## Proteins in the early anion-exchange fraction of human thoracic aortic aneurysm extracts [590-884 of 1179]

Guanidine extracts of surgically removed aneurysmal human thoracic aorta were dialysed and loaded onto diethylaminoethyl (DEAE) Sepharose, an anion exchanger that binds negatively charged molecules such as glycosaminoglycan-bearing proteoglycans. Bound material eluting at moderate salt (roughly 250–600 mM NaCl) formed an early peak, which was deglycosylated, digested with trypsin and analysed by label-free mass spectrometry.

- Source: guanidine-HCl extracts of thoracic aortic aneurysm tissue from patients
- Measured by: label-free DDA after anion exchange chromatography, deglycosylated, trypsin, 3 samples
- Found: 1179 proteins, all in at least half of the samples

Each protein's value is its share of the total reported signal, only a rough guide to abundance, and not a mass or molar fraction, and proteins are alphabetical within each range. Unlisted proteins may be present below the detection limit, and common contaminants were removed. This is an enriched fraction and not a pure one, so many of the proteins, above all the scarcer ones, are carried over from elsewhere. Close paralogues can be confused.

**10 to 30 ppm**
- A1BG [P04217] | known location: secreted
- ABHD14B [Q96IU4] | known location: cytoplasm and nucleus
- ABI1 [Q8IZP0] | known location: cytoplasm and nucleus
- ACIN1 [Q9UKV3] | known location: nucleus and nucleoplasm
- ACTR1A [P61163] | known location: cytoplasm and cytoskeleton
- ADD1 [P35611] | known location: cytoplasm and cytoskeleton
- ADGRE5 [P48960] | known location: cell membrane and secreted
- AHCY [P23526] | known location: cytoplasm and melanosome
- AKR1C1 [Q04828] | known location: cytoplasm and cytosol
- AKR7A2 [O43488] | known location: mitochondrion and Golgi
- ALAD [P13716] | known location: cytoplasm and cytosol
- AP1B1 [Q10567] | known location: Golgi and cytoplasmic vesicle
- AP2A1 [O95782] | known location: cell membrane and membrane
- APMAP [Q9HDC9] | known location: membrane
- APOB [P04114] | known location: cytoplasm and secreted
- ARHGDIB [P52566] | known location: cytoplasm and cytosol
- ARPC1A [Q92747] | known location: cytoplasm and cytoskeleton
- ARPC3 [O15145] | known location: cytoplasm and cytoskeleton
- ARPC5 [O15511] | known location: cytoplasm and cytoskeleton
- ARPIN [Q7Z6K5] | known location: cell projection and lamellipodium
- ATIC [P31939] | known location: cytoplasm and cytosol
- ATL3 [Q6DD88] | known location: endoplasmic reticulum
- BLVRA [P53004] | known location: cytoplasm and cytosol
- C1QB [P02746] | known location: secreted and cell surface
- C1QTNF5 [Q9BXJ0] | known location: secreted
- C7 [P10643] | known location: secreted and target cell membrane
- C8B [P07358] | known location: secreted and target cell membrane
- CAMK2G [Q13555] | known location: sarcoplasmic reticulum membrane
- CAP2 [P40123] | known location: cell membrane
- CAPN1 [P07384] | known location: cytoplasm and cell membrane
- CAPNS1 [P04632] | known location: cytoplasm and cell membrane
- CARTPT [Q16568] | known location: secreted
- CBX3 [Q13185] | known location: nucleus
- CCDC102A [Q96A19]
- CCL18 [P55774] | known location: secreted
- CCN3 [P48745] | known location: secreted and cytoplasm
- CCT3 [P49368] | known location: cytoplasm
- CCT4 [P50991] | known location: cytoplasm and melanosome
- CCT7 [Q99832] | known location: cytoplasm
- CD5L [O43866] | known location: secreted and cytoplasm
- CD9 [P21926] | known location: cell membrane and membrane
- CD93 [Q9NPY3] | known location: cell membrane
- CES1 [P23141] | known location: endoplasmic reticulum and cytoplasm
- CHMP3 [Q9Y3E7] | known location: cytoplasm and cytosol
- CKAP4 [Q07065] | known location: endoplasmic reticulum and cell membrane
- CLEC11A [Q9Y240] | known location: cytoplasm and secreted
- CNDP2 [Q96KP4] | known location: cytoplasm
- COPB1 [P53618] | known location: cytoplasm and Golgi
- CORO1B [Q9BR76] | known location: cytoplasm and cytoskeleton
- CRELD2 [Q6UXH1] | known location: endoplasmic reticulum
- CRYZ [Q08257] | known location: cytoplasm
- CTPS1 [P17812] | known location: cytoplasm and cytosol
- CTSL/CTSV [P07711] | known location: lysosome and apical cell membrane
- DDAH2 [O95865] | known location: cytoplasm and mitochondrion
- DYNC1I2 [Q13409] | known location: cytoplasm and cytoskeleton
- EDIL3 [O43854] | known location: secreted
- EFHD1 [Q9BUP0] | known location: mitochondrion
- EIF1AX/EIF1AY [P47813] | known location: cytoplasm
- EIF3C/EIF3CL [Q99613] | known location: cytoplasm
- EIF3J [O75822] | known location: cytoplasm
- EIF4A2 [Q14240]
- EIF4B [P23588]
- EIF4G1 [Q04637] | known location: cytoplasm and nucleus
- EPB42 [P16452] | known location: cell membrane and cytoplasm
- EPS15 [P42566] | known location: cytoplasm and cell membrane
- EPS15L1 [Q9UBC2] | known location: cell membrane and nucleus
- ERLIN2 [O94905] | known location: endoplasmic reticulum
- ERO1A [Q96HE7] | known location: endoplasmic reticulum and Golgi
- FKBP10 [Q96AY3] | known location: endoplasmic reticulum
- FLII [Q13045] | known location: nucleus and cytoplasm
- FST [P19883] | known location: secreted and nucleus
- G6PD [P11413] | known location: cytoplasm and cytosol
- GASK1B [Q6UWH4] | known location: Golgi
- GC [P02774] | known location: secreted
- GCSH [P23434] | known location: mitochondrion
- GET3 [O43681] | known location: cytoplasm and endoplasmic reticulum
- GLO1 [Q04760]
- GLRX3 [O76003] | known location: cytoplasm and cytosol
- GNAS [Q5JWF2] | known location: cell membrane and apical cell membrane
- GOLGA3 [Q08378] | known location: cytoplasm and Golgi
- GPC1 [P35052] | known location: cell membrane and endosome
- GRHPR [Q9UBQ7]
- GSTM2 [P28161] | known location: cytoplasm
- GSTT1 [P30711] | known location: cytoplasm
- H3-3A/H3C15 [P84243] | known location: nucleus and chromosome
- HABP2 [Q14520] | known location: secreted
- HADHA [P40939] | known location: mitochondrion
- HCLS1 [P14317] | known location: membrane and cytoplasm
- HDGFL3 [Q9Y3E1] | known location: nucleus
- HGS [O14964] | known location: cytoplasm and early endosome membrane
- HINT1 [P49773] | known location: cytoplasm and nucleus
- HIP1 [O00291] | known location: cytoplasm and nucleus
- HK1 [P19367] | known location: mitochondrion and cytoplasm
- HNRNPA1/HNRNPA1L2 [P09651] | known location: nucleus and cytoplasm
- HNRNPA2B1 [P22626] | known location: nucleus and nucleoplasm
- HNRNPD [Q14103] | known location: nucleus and cytoplasm
- HNRNPL [P14866] | known location: nucleus and nucleoplasm
- HNRNPU [Q00839] | known location: nucleus and chromosome
- HSD17B10 [Q99714] | known location: mitochondrion
- HSD17B12 [Q53GQ0] | known location: endoplasmic reticulum
- IDH1 [O75874] | known location: cytoplasm and cytosol
- IGHV1-18 [A0A0C4DH31] | known location: secreted and cell membrane
- IGHV4-4/IGHV4-61/IGHV4-59/… [A0A075B6R2] | known location: secreted and cell membrane
- IGHV5-51/IGHV5-10-1 [A0A0C4DH38] | known location: secreted and cell membrane
- IGKV1D-39/IGKV1-39 [P04432] | known location: secreted and cell membrane
- IGKV4-1 [P06312] | known location: secreted and cell membrane
- IGLL5/IGLC1 [B9A064] | known location: secreted
- IGLV3-21 [P80748] | known location: secreted and cell membrane
- IMPACT [Q9P2X3] | known location: cytoplasm
- IRAG1 [Q9Y6F6] | known location: cytoplasm and perinuclear region
- ITGB3 [P05106] | known location: cell membrane and cell projection
- ITIH3 [Q06033] | known location: secreted
- ITIH5 [Q86UX2] | known location: secreted
- ITM2B [Q9Y287] | known location: Golgi and cell membrane
- KLC1 [Q07866] | known location: cell projection and growth cone
- KPNA4 [O00629] | known location: cytoplasm and nucleus
- LDB3 [O75112] | known location: cytoplasm and perinuclear region
- LIMS1 [P48059] | known location: cell junction and focal adhesion
- LRRFIP2 [Q9Y608]
- LTBP3 [Q9NS15] | known location: secreted and extracellular space
- LTF [P02788] | known location: secreted and cytoplasmic granule
- LZIC [Q8WZA0]
- LZTFL1 [Q9NQ48] | known location: cytoplasm
- MAPK1 [P28482] | known location: cytoplasm and cytoskeleton
- MASP1 [P48740] | known location: secreted
- MDH2 [P40926] | known location: mitochondrion
- MPRIP [Q6WCQ1] | known location: cytoplasm and cytoskeleton
- MTAP [Q13126] | known location: cytoplasm and nucleus
- MTHFD1 [P11586] | known location: cytoplasm
- MYO1C [O00159] | known location: cytoplasm and nucleus
- MYO1D [O94832] | known location: cytoplasm and perikaryon
- NAGK [Q9UJ70]
- NDRG2 [Q9UN36] | known location: cytoplasm and perinuclear region
- NHLRC2 [Q8NBF2] | known location: cytoplasm and cytosol
- NOTCH3 [Q9UM47] | known location: cell membrane and nucleus
- NPEPPS [P55786] | known location: cytoplasm and cytosol
- NPTN [Q9Y639] | known location: cell membrane and postsynaptic density
- NUCB2 [P80303] | known location: Golgi and membrane
- NUCKS1 [Q9H1E3] | known location: nucleus and chromosome
- NUDT5 [Q9UKK9] | known location: nucleus
- OLA1 [Q9NTK5] | known location: cytoplasm and nucleus
- OLFML1 [Q6UWY5] | known location: secreted
- PAWR [Q96IZ0] | known location: cytoplasm and nucleus
- PCMT1 [P22061] | known location: cytoplasm and cytosol
- PCOLCE2 [Q9UKZ9] | known location: secreted
- PCYOX1 [Q9UHG3] | known location: lysosome
- PDCD4 [Q53EL6] | known location: nucleus and cytoplasm
- PDCD6IP [Q8WUM4] | known location: cytoplasm and cytosol
- PDE5A [O76074]
- PDLIM4 [P50479] | known location: cytoplasm and cytoskeleton
- PFKM [P08237] | known location: cytoplasm
- PFN2 [P35080] | known location: cytoplasm and cytoskeleton
- PGD [P52209] | known location: cytoplasm
- PGM2 [Q96G03] | known location: cytoplasm and cytosol
- PGRMC2 [O15173] | known location: membrane and nucleus
- PIP4K2A [P48426] | known location: cell membrane and nucleus
- PITPNB [P48739] | known location: Golgi and endoplasmic reticulum
- PLA2G2A [P14555] | known location: secreted and cell membrane
- PNP [P00491] | known location: cytoplasm
- POGLUT3 [Q7Z4H8] | known location: endoplasmic reticulum
- PPA1 [Q15181] | known location: cytoplasm
- PPFIBP1 [Q86W92] | known location: cytoplasm and cell cortex
- PPM1B [O75688] | known location: cytoplasm and cytosol
- PPP1R12B [O60237] | known location: cytoplasm and cytoskeleton
- PPP1R12C [Q9BZL4] | known location: cytoplasm and cytoskeleton
- PPP1R9B [Q96SB3] | known location: cytoplasm and cytoskeleton
- PPP2CA/PPP2CB [P67775] | known location: cytoplasm and nucleus
- PRDX3 [P30048] | known location: mitochondrion and cytoplasm
- PRDX5 [P30044] | known location: mitochondrion and cytoplasm
- PREP [P48147] | known location: cytoplasm
- PRPS1/PRPS2/PRPS1L1 [P60891]
- PRUNE2 [Q8WUY3] | known location: cytoplasm
- PSMA2 [P25787] | known location: cytoplasm and nucleus
- PSMA3 [P25788] | known location: cytoplasm and nucleus
- PSMA4 [P25789] | known location: cytoplasm and nucleus
- PSMA5 [P28066] | known location: cytoplasm and nucleus
- PSMA6 [P60900] | known location: cytoplasm and nucleus
- PSMA7/PSMA8 [O14818] | known location: cytoplasm and nucleus
- PSMB3 [P49720] | known location: cytoplasm and nucleus
- PTPN11 [Q06124] | known location: cytoplasm and nucleus
- Q3C1V9 – Putative uncharacterized protein ENSP00000334305
- RAB11B/RAB11A [Q15907] | known location: recycling endosome membrane and cytoplasmic vesicle
- RAB21 [Q9UL25] | known location: endoplasmic reticulum and Golgi
- RAB23 [Q9ULC3] | known location: cell membrane and cytoplasm
- RAB2A/RAB2B [P61019] | known location: endoplasmic reticulum and melanosome
- RAB7A [P51149] | known location: cytoplasmic vesicle and phagosome membrane
- RACK1 [P63244] | known location: cell membrane and cytoplasm
- RAP1B/RAP1BL [P61224] | known location: cell membrane and cytoplasm
- RBM8A [Q9Y5S9] | known location: nucleus and cytoplasm
- RILPL1 [Q5EBL4] | known location: cytoplasm and cytosol
- RPL12 [P30050] | known location: cytoplasm
- RPL23 [P62829] | known location: cytoplasm
- RPL30 [P62888] | known location: cytoplasm
- RPS15A [P62244] | known location: cytoplasm and nucleus
- RPS20 [P60866] | known location: cytoplasm
- S100A11 [P31949] | known location: cytoplasm and nucleus
- S100A6 [P06703] | known location: nucleus and cytoplasm
- S100A8 [P05109] | known location: secreted and cytoplasm
- S100A9 [P06702] | known location: secreted and cytoplasm
- SBDS [Q9Y3A5] | known location: cytoplasm and nucleus
- SCUBE3 [Q8IX30] | known location: secreted and cell surface
- SEPTIN11 [Q9NVA2] | known location: cytoplasm and cytoskeleton
- SEPTIN8 [Q92599] | known location: cytoplasm and cytoskeleton
- SERPINA5 [P05154] | known location: secreted and extracellular space
- SFXN3 [Q9BWM7] | known location: mitochondrion
- SH3BGR [P55822]
- SLC25A4/SLC25A6 [P12235] | known location: mitochondrion and membrane
- SLMAP [Q14BN4] | known location: cell membrane and sarcolemma
- SLPI [P03973] | known location: secreted
- SND1 [Q7KZF4] | known location: cytoplasm and nucleus
- SNTB2 [Q13425] | known location: membrane and cytoplasmic vesicle
- SORBS3 [O60504] | known location: cell junction and cytoplasm
- SOST [Q9BQB4] | known location: secreted and extracellular space
- SRPX [P78539] | known location: cell surface
- STAM2 [O75886] | known location: cytoplasm and early endosome membrane
- STK24 [Q9Y6E0] | known location: cytoplasm and nucleus
- STRAP [Q9Y3F4] | known location: cytoplasm and nucleus
- SVIL [O95425] | known location: cell membrane and cytoplasm
- SYNCRIP [O60506] | known location: cytoplasm and microsome
- TIMP2 [P16035] | known location: secreted
- TIMP3 [P35625] | known location: secreted and extracellular space
- TJP2 [Q9UDY2] | known location: cell junction and adherens junction
- TMED7 [Q9Y3B3] | known location: endoplasmic reticulum and Golgi
- TNFRSF11B [O00300] | known location: secreted
- TNS3 [Q68CZ2] | known location: cell junction and focal adhesion
- TOLLIP [Q9H0E2] | known location: cytoplasm and endosome
- TOM1 [O60784] | known location: cytoplasm and endosome membrane
- TPP1 [O14773] | known location: lysosome and melanosome
- TPSB2/TPSAB1/TPSD1 [P20231] | known location: secreted
- TRA2B [P62995] | known location: nucleus
- TRIP6 [Q15654] | known location: cytoplasm and cytoskeleton
- TTC1 [Q99614]
- TUBA1C [Q9BQE3] | known location: cytoplasm and cytoskeleton
- UBA2 [Q9UBT2] | known location: cytoplasm and nucleus
- UBE2L3/UBE2L5 [P68036] | known location: nucleus and cytoplasm
- UGP2 [Q16851] | known location: cytoplasm
- UQCRC1 [P31930] | known location: mitochondrion
- USP14 [P54578] | known location: cytoplasm and cell membrane
- VDAC1 [P21796] | known location: mitochondrion and cell membrane
- VDAC2 [P45880] | known location: mitochondrion and membrane
- WASL [O00401] | known location: cytoplasm and cytoskeleton
- XPO1 [O14980] | known location: cytoplasm and nucleus
- XRCC6 [P12956] | known location: nucleus and chromosome

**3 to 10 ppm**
- ACO2 [Q99798] | known location: mitochondrion
- ALCAM [Q13740] | known location: cell membrane and cell projection
- ALDH9A1 [P49189] | known location: cytoplasm and cytosol
- ANTXR1 [Q9H6X2] | known location: cell membrane and cell projection
- APEH [P13798] | known location: cytoplasm
- ARL6IP5 [O75915] | known location: endoplasmic reticulum and cell membrane
- ATP5PB [P24539] | known location: mitochondrion
- BDH2 [Q9BUT1] | known location: cytoplasm
- C11orf54 [Q9H0W9] | known location: nucleus and cytoplasm
- CAPZA1 [P52907] | known location: cytoplasm and cytoskeleton
- CBR3 [O75828] | known location: cytoplasm
- CCDC80 [Q76M96] | known location: secreted and extracellular space
- CFHR1 [Q03591] | known location: secreted
- COMT [P21964] | known location: cytoplasm and cell membrane
- COPS2 [P61201] | known location: cytoplasm and nucleus
- EHD1 [Q9H4M9] | known location: recycling endosome membrane and early endosome membrane
- EIF4G2 [P78344]
- ELOC [Q15369] | known location: nucleus
- ENPP1 [P22413] | known location: cell membrane and basolateral cell membrane
- FILIP1L [Q4L180] | known location: cytoplasm and membrane
- GLOD4 [Q9HC38] | known location: mitochondrion
- GLS [O94925] | known location: mitochondrion and cytoplasm
- GPX1 [P07203] | known location: cytoplasm and mitochondrion
- HEBP2 [Q9Y5Z4] | known location: cytoplasm and mitochondrion
- HMGN5 [P82970] | known location: nucleus
- HNMT [P50135] | known location: cytoplasm
- HNRNPDL [O14979] | known location: nucleus and cytoplasm
- HSPA9 [P38646] | known location: mitochondrion and nucleus
- JUP [P14923] | known location: cell junction and adherens junction
- LANCL1 [O43813] | known location: cytoplasm and cell membrane
- MGST3 [O14880] | known location: mitochondrion
- NXN [Q6DKJ4] | known location: cytoplasm and cytosol
- OTUB1 [Q96FW1] | known location: cytoplasm
- PACSIN3 [Q9UKS6] | known location: cytoplasm and cell membrane
- PAFAH1B1 [P43034] | known location: cytoplasm and cytoskeleton
- PF4/PF4V1 [P02776] | known location: secreted
- PRKACA [P17612] | known location: cytoplasm and cell membrane
- PTPA [Q15257] | known location: cytoplasm and nucleus
- RAB1B/RAB1C [Q9H0U4] | known location: cytoplasm and membrane
- RAP1GDS1 [P52306] | known location: cytoplasm and cytosol
- RPL14 [P50914] | known location: cytoplasm
- RPN2 [P04844] | known location: endoplasmic reticulum
- RPS17 [P08708] | known location: cytoplasm and nucleus
- RRBP1 [Q9P2E9] | known location: endoplasmic reticulum
- RTN3 [O95197] | known location: endoplasmic reticulum and Golgi
- SF3A3 [Q12874] | known location: nucleus
- SMOC2 [Q9H3U7] | known location: secreted and extracellular space
- SRPX2 [O60687] | known location: secreted and cytoplasm
- SRRT [Q9BXP5] | known location: nucleus and nucleoplasm
- STAM [Q92783] | known location: cytoplasm and early endosome membrane
- STOM [P27105] | known location: cell membrane and cytoplasm
- UGDH [O60701]